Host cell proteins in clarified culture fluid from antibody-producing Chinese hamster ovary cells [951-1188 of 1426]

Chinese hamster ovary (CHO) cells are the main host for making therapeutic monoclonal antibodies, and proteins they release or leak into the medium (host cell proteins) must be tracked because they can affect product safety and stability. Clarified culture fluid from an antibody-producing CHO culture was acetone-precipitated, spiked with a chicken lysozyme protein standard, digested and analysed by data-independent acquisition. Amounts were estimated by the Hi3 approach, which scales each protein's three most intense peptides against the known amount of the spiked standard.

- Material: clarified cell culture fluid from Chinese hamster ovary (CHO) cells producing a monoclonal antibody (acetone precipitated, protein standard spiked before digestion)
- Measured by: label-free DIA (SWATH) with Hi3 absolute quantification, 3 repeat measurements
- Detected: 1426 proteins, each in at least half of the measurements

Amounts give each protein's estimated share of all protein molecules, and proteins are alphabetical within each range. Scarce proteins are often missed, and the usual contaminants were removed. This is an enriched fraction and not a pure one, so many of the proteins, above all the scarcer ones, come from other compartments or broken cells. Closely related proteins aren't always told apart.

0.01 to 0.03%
gene,accession,name
Aco2,G3II47,"Aconitate hydratase, mitochondrial"
Acp2,G3GYK2,Lysosomal acid phosphatase
Ak3,G3HS21,"GTP:AMP phosphotransferase AK3, mitochondrial"
Akr1e2,G3GR83,"1,5-anhydro-D-fructose reductase"
Alad,G3HHZ9,Delta-aminolevulinic acid dehydratase
Aldh16a1,G3I000,Aldehyde dehydrogenase family 16 member A1
Ap1g1,G3HAG8,AP-1 complex subunit gamma
Apip,G3GYY9,Methylthioribulose-1-phosphate dehydratase
Arfgap3,G3HXT1,ADP-ribosylation factor GTPase-activating protein 3
Asl,G3IDU6,Argininosuccinate lyase
Atp6v1f,G3GZ95,V-type proton ATPase subunit F
Atp6v1g1,G3HHY9,V-type proton ATPase subunit G
Bpnt1,G3GRE0,"3'(2'),5'-bisphosphate nucleotidase 1"
Cd2bp2,G3IN68,CD2 antigen cytoplasmic tail-binding protein 2
CHO-CR,Q9JJN7,Carbonyl reductase (NADPH)
Chordc1,G3I8H9,Cysteine and histidine-rich domain-containing protein 1
Copg1,G3HID3,Coatomer subunit gamma
Cops4,G3IA32,COP9 signalosome complex subunit 4
Cul1,G3GXG0,Cullin-1
Dbnl,G3HM98,Drebrin-like protein
Ddx42,G3HCV0,ATP-dependent RNA helicase DDX42
Dynll2,G3H1E5,Dynein light chain
Eftud2,G3HLL4,116 kDa U5 small nuclear ribonucleoprotein component
EIF3D,G3IJ29,Eukaryotic translation initiation factor 3 subunit D
Eif4a2,G3HYG2,RNA helicase
Eif4ebp1,G3H1G2,Eukaryotic translation initiation factor 4E-binding protein 1
Eml3,G3I067,Echinoderm microtubule-associated protein-like 3
Epb41l2,G3I2D8,Band 4.1-like protein 2
Fam151b,G3HXB0,"Family with sequence similarity 151, member B"
Farsa,G3HCX7,Phenylalanine--tRNA ligase alpha subunit
Farsb,G3IBQ9,Phenylalanine--tRNA ligase beta subunit
Fkbp14,G3HX09,peptidylprolyl isomerase
Ggact,G3HGS3,Gamma-glutamylaminecyclotransferase
GNAI3,Q60397,Guanine nucleotide-binding protein G(i) subunit alpha-3
Gnpnat1,G3I6H6,Glucosamine 6-phosphate N-acetyltransferase
H671_1g1349,G3H2S5,RNA-binding protein 8A
Hdac1,G3H942,Histone deacetylase 1
Hgs,G3GX75,Hepatocyte growth factor-regulated tyrosine kinase substrate
Hpcal1,G3I2K6,Hippocalcin-like protein 1
Htra2,G3I7U9,"Serine protease HTRA2, mitochondrial"
I79_000054,G3GRB1,Calpain-2 catalytic subunit
I79_000114,G3GRG8,Ras GTPase-activating protein-binding protein 1
I79_000392,G3GS78,DnaJ homolog subfamily C member 3
I79_000883,G3GTA7,Ras-specific guanine nucleotide-releasing factor 1
I79_000934,G3GTF3,"5'(3')-deoxyribonucleotidase, cytosolic type"
I79_001266,G3GUB2,Cytoplasmic dynein 1 intermediate chain 2
I79_001509,G3GUY3,PDZ and LIM domain protein 2
I79_001560,G3GV30,Echinoderm microtubule-associated protein-like 4
I79_001612,G3GV81,Glycerol-3-phosphate dehydrogenase [NAD(+)]
I79_001893,G3GVY7,Nardilysin
I79_002146,G3GWL9,Uncharacterized protein
I79_002304,G3GX17,Polypeptide N-acetylgalactosaminyltransferase
I79_002350,G3GX38,Protein BRICK1
I79_002464,G3GXH4,cyclin-dependent kinase
I79_002544,G3GXQ2,Ras-related protein Rab-13
I79_002875,G3GYJ5,Cytoskeleton-associated protein 5
I79_002888,G3GYK8,26S protease regulatory subunit 6A
I79_003032,G3GYY2,Caprin-1
I79_003169,G3GZA9,Reticulocalbin-3
I79_003242,G3GZI0,PEST proteolytic signal-containing nuclear protein
I79_003354,G3GZQ9,Lactase/phlorizin hydrolase
I79_003485,G3H037,U5 small nuclear ribonucleoprotein 200 kDa helicase
I79_003608,G3H0F3,COMM domain-containing protein 4
I79_003729,G3H0R3,Alpha-ketoglutarate-dependent dioxygenase FTO
I79_003894,G3H170,Drebrin
I79_003937,G3H1B2,aldehyde dehydrogenase (NAD(+))
I79_003938,G3H1B3,Lamin-L(I)
I79_003959,G3H1D2,E3 ubiquitin/ISG15 ligase TRIM25
I79_004002,G3H1H6,Protein farnesyltransferase/geranylgeranyltransferase type-1 subunit alpha
I79_004104,G3H1S2,UDP-glucose:glycoprotein glucosyltransferase 1
I79_004200,G3H201,Replication protein A 32 kDa subunit
I79_004260,G3H289,aldehyde dehydrogenase (NAD(+))
I79_004311,G3H265,Diablo IAP-binding mitochondrial protein
I79_004461,G3H2P3,Beta-galactosidase
I79_005070,G3H470,Transmembrane 6 superfamily member 2
I79_005296,G3H4T5,Glypican-1
I79_005377,G3H510,Talin-2
I79_005538,G3H5F7,asparagine--tRNA ligase
I79_005571,G3H5I9,Pleiotropic regulator 1
I79_005678,G3H5T7,Chromobox protein-like 1
I79_006238,G3H7A8,Kinectin
I79_006863,G3H902,Prostaglandin F2 receptor negative regulator
I79_007194,G3H9W3,ADP-ribosylhydrolase ARH3
I79_007793,G3HBG5,26S protease regulatory subunit 4
I79_007934,G3HBY2,Hematological and neurological expressed 1-like protein
I79_008037,G3HBZ8,Ubiquitin-associated protein 2-like
I79_008060,G3HC17,Interleukin enhancer-binding factor 2
I79_008061,G3HC18,Interleukin enhancer-binding factor 2
I79_008418,G3HD44,vesicle-fusing ATPase
I79_008932,G3HEE8,Alpha-L-iduronidase
I79_009027,G3HEN9,Septin-5
I79_009139,G3HEZ0,"Stress-70 protein, mitochondrial"
I79_009411,G3HFP8,KDEL motif-containing protein 2
I79_009535,G3HG16,Actin-related protein 2/3 complex subunit 5
I79_009791,G3HGQ1,Cation-independent mannose-6-phosphate receptor
I79_009906,G3HH11,N-acylneuraminate cytidylyltransferase
I79_010149,G3HHP3,COP9 signalosome complex subunit 3
I79_010159,G3HHQ3,Roundabout-like 1
I79_010621,G3HIY9,Glutamate--cysteine ligase
I79_010658,G3HJ24,Prolyl 4-hydroxylase subunit alpha-1
I79_010702,G3HJ68,Heterogeneous nuclear ribonucleoprotein M
I79_010937,G3HJT5,Quinone oxidoreductase
I79_010972,G3HJW9,5'-nucleotidase domain-containing protein 1
I79_011073,G3HK56,Lysosome-associated membrane glycoprotein 1
I79_011260,G3HKN1,Protein SET
I79_011418,G3HL33,Zyxin
I79_011730,G3HLY6,Vacuolar protein-sorting-associated protein 25
I79_011858,G3HMA7,Synaptobrevin homolog YKT6
I79_012096,G3HMW7,inositol-phosphate phosphatase
I79_012269,G3HND2,Protein deacetylase HDAC6
I79_012757,G3HPP2,4-trimethylaminobutyraldehyde dehydrogenase
I79_012995,G3HQ99,Programmed cell death protein 10
I79_013257,G3HQZ8,Cytoplasmic aconitate hydratase
I79_013326,G3HR63,Protein canopy homolog 3
I79_013464,G3HRJ2,182 kDa tankyrase-1-binding protein
I79_013473,G3HRM9,Prostaglandin E synthase 3
I79_013489,G3HRP3,Citrate synthase
I79_013613,G3HRY8,SWI/SNF-related matrix-associated actin-dependent regulator of chromatin subfamily A member 5
I79_013631,G3HS06,Small ribosomal subunit protein eS10
I79_013956,G3HSV8,Host cell factor
I79_013987,G3HSY7,V-type proton ATPase subunit H
I79_013997,G3HSZ7,Heterogeneous nuclear ribonucleoprotein L-like
I79_014053,G3HT41,Abl interactor 1
I79_014208,G3HTI3,Putative G-protein coupled receptor 111
I79_014624,G3HUL2,xanthine dehydrogenase
I79_015459,G3HWU6,Ubiquilin-2
I79_015848,G3HXT4,Protein kinase C and casein kinase substrate in neurons protein 2
I79_016254,G3HYW2,Malignant T cell amplified sequence 1
I79_016255,G3HYW3,Cullin-4B
I79_016450,G3HZE9,Valine--tRNA ligase
I79_016855,G3I0H0,Peptidyl-prolyl cis-trans isomerase
I79_016857,G3I0H2,Small ribosomal subunit protein eS4
I79_017372,G3I1V3,Fibronectin
I79_017418,G3I1Z7,Developmentally-regulated GTP-binding protein 1
I79_017595,G3I2F2,Splicing factor 3B subunit 2
I79_017689,G3I2P6,DnaJ homolog subfamily C member 9
I79_017821,G3I321,Translation initiation factor eIF2B subunit epsilon
I79_018123,G3I3V5,"Type 2 lactosamine alpha-2,3-sialyltransferase"
I79_018423,G3I4P0,Craniofacial development protein 1
I79_018788,G3I5N5,DNA topoisomerase 2
I79_019033,G3I6B8,Coatomer subunit zeta
I79_019105,G3I6I1,26S protease regulatory subunit S10B
I79_019552,G3I7Q5,Zinc finger protein ZPR1
I79_019994,G3I8W2,N-acetyllactosamine synthase
I79_020387,G3I9X6,"Spectrin alpha chain, brain"
I79_021308,G3ICB5,Rap1 GTPase-GDP dissociation stimulator 1
I79_021781,G3IDJ8,ATP-dependent 6-phosphofructokinase
I79_022275,G3IEX0,procollagen-proline 3-dioxygenase
I79_022295,G3IEY5,dynamin GTPase
I79_022645,G3IFX0,Programmed cell death protein 6
I79_023004,G3IGS8,Serrate RNA effector molecule homolog
I79_023076,G3IGZ8,Torsin-1B
I79_023374,G3IHR8,Adenosylhomocysteinase
I79_024041,G3IJK6,Adaptin ear-binding coat-associated protein 2
I79_024129,G3IJU2,Rho GTPase-activating protein 18
I79_024278,G3IK83,Protein transport protein Sec24D
I79_024724,G3ILF9,"Alpha-1,4 glucan phosphorylase"
I79_024805,G3ILN5,Reticulocalbin-3
I79_025248,G3IMV0,protein phosphatase methylesterase-1
I79_025284,G3IMX9,von Willebrand factor A domain-containing protein 5A
I79_025322,G3IN12,Rho GTPase-activating protein 18
I79_025411,G3IN99,"Alpha-1,4 glucan phosphorylase"
Il6st,G3HHX0,Interleukin-6 receptor subunit beta
Klc2,G3I2F0,Kinesin light chain
Lima1,G3HX69,LIM domain and actin binding 1
Lin7c,G3I6E3,Protein lin-7 homolog
LOC100757077,G3IGW1,Protein CTLA-2-beta
LOC100758579,G3HTM9,Eukaryotic translation initiation factor 4C
LOC100758725,G3H1N2,"Cytochrome c oxidase assembly protein COX16 homolog, mitochondrial"
LOC100766034,G3HY07,Glutathione S-transferase theta-2
LOC100766941,G3IG25,RNA helicase
LOC100773780,G3H156,Prefoldin subunit 4
LOC103158544,G3HCQ2,N-terminal amino-acid N(alpha)-acetyltransferase NatA
LSM8,G3HNV5,U6 snRNA-associated Sm-like protein LSm8
Magoh,G3GTN1,"Mago homolog, exon junction complex core component"
Mta2,G3I069,Metastasis-associated protein MTA2
Myg1,G3HV49,MYG1 exonuclease isoform X1
Myh10,G3GY44,Myosin-10
Nqo2,G3IEG3,Ribosyldihydronicotinamide dehydrogenase [quinone]
Nrp2,G3HDM0,Neuropilin
Nt5c2,G3IGI6,Cytosolic purine 5'-nucleotidase
Nudt12,G3HGL3,NAD-capped RNA hydrolase NUDT12
Osgep,G3I1Q8,N(6)-L-threonylcarbamoyladenine synthase
Osmr,G3HGU9,Oncostatin-M-specific receptor subunit beta
Pla2g15,G3HKV9,Lysosomal phospholipase A and acyltransferase
Plaa,G3HH63,Phospholipase A-2-activating protein
Pld3,G3HNQ5,5'-3' exonuclease PLD3
Pnpo,G3H5U1,Pyridoxine-5'-phosphate oxidase
Ppie,G3HN81,Peptidyl-prolyl cis-trans isomerase E
Prkar1a,G3H853,cAMP-dependent protein kinase type I-alpha regulatory subunit
Psmb9,G3HQS8,Proteasome subunit beta
Pspc1,G3HDG6,Paraspeckle component 1
Pter,G3HN62,N-acetyltaurine hydrolase
Ptgr2,G3HNH4,Prostaglandin reductase 2
Pudp,G3HJM4,Pseudouridine-5'-phosphatase
Rab2b,G3HWS3,small monomeric GTPase
Rprd1b,G3GXY4,Regulation of nuclear pre-mRNA domain-containing protein
S100a13,G3HC25,Protein S100-A13
Sdc4,G3HLT3,Syndecan
Sf3a3,G3HE04,Splicing factor 3A subunit 3
Skp1,G3H2C9,S-phase kinase-associated protein 1
Slk,G3IGI9,non-specific serine/threonine protein kinase
Smarca4,G3H6A7,Putative global transcription activator SNF2L4
Snrpe,G3HQB7,Small nuclear ribonucleoprotein E
Snx1,G3H530,Sorting nexin-1
Srsf1,F7J0L2,Serine/arginine-rich splicing factor 1
Stx12,G3H204,Syntaxin-12
Tes,G3H9I6,Testin
Thumpd1,G3ILG2,THUMP domain-containing protein 1
Tpk1,G3HW81,Thiamine pyrophosphokinase
Trnt1,G3H337,"CCA tRNA nucleotidyltransferase 1, mitochondrial"
Uchl5,G3HUN1,Ubiquitin carboxyl-terminal hydrolase
Usp39,G3HPY5,Ubiquitin carboxyl-terminal hydrolase 39
Vrk1,G3HHD8,Serine/threonine-protein kinase VRK1
Wbp2,G3HTV2,WW domain-binding protein 2
Xdh,G3I4G1,Xanthine dehydrogenase/oxidase

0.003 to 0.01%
gene,protein_id,protein
Anxa11,G3HHA9,Annexin
Coro7,G3HS70,Coronin
Drg2,G3GVH4,Developmentally-regulated GTP-binding protein 2
Eif2b4,G3GXT8,Translation initiation factor eIF2B subunit delta
Erc1,G3H873,ELKS/RAB6-interacting/CAST family member 1
I79_002741,G3GY70,Fragile X mental retardation syndrome-related protein 2
I79_004464,G3H2P6,Dynein light intermediate chain
I79_005087,G3H487,Regulator of nonsense transcripts 1
I79_006480,G3H7Y4,Astrocytic phosphoprotein PEA-15
I79_010649,G3HJ15,E3 SUMO-protein ligase RanBP2
I79_014182,G3HTF7,Myosin-Ic
I79_014646,G3HUN3,60 kDa SS-A/Ro ribonucleoprotein
I79_015831,G3HXR8,Phosphatidylinositol-binding clathrin assembly protein
I79_019082,G3I6H3,Splicing factor 1
I79_022542,G3IFL9,"H-2 class I histocompatibility antigen, K-W28 alpha chain"
I79_023314,G3IHM2,Natriuretic peptides A
I79_024971,G3IM40,26S proteasome non-ATPase regulatory subunit 1
Kyat1,G3IGZ5,Kynurenine--oxoglutarate transaminase 1
Lsm6,G3H9H3,U6 snRNA-associated Sm-like protein LSm6
Naa25,G3H283,"N-alpha-acetyltransferase 25, NatB auxiliary subunit"
Supt6h,G3IGH6,Transcription elongation factor SPT6
Tial1,G3ICB9,Nucleolysin TIAR